7-Dehydrocholesterol

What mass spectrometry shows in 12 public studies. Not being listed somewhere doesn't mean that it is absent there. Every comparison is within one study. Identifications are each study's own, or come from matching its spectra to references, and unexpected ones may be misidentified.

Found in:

blood plasma (Homo sapiens): 3 studies
blood serum (Mus musculus): 2 studies
liver (Homo sapiens): 1 study
RAW264.7 cells (Mus musculus): 1 study
small intestine contents (Mus musculus): 1 study
hypothalamus neurons (Mus musculus): 1 study
feces (Mus musculus): 1 study
cultured cells (Trypanosoma brucei brucei): 1 study
open ocean surface seawater (microbial community): 1 study
sea ice (microbial community): 1 study
seawater (microbial community): 1 study

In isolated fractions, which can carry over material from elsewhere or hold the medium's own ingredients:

RAW264.7 cells, dense microsomes (Mus musculus): 1 study
RAW264.7 cells, mitochondria (Mus musculus): 1 study
RAW264.7 cells, nucleus (Mus musculus): 1 study
RAW264.7 cells, plasma membrane (Mus musculus): 1 study

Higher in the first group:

serum of male mice; HCT-116 xenograft (vehicle) vs healthy mice: 6.4-fold (n=5)

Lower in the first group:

cultured bloodstream-form Trypanosoma brucei brucei strain 427 cells; MMV688776 (0.5 µM, 5 h) vs DMSO: 2-fold (n=3)
cultured bloodstream-form Trypanosoma brucei brucei strain 427 cells; MMV688796 (0.5 µM, 5 h) vs DMSO: 1.7-fold (n=3)
cultured bloodstream-form Trypanosoma brucei brucei strain 427 cells; MMV688797 (0.5 µM, 5 h) vs DMSO: 1.9-fold (n=4)
cultured bloodstream-form Trypanosoma brucei brucei strain 427 cells; MMV688958 (0.5 µM, 5 h) vs DMSO: 1.6-fold (n=4)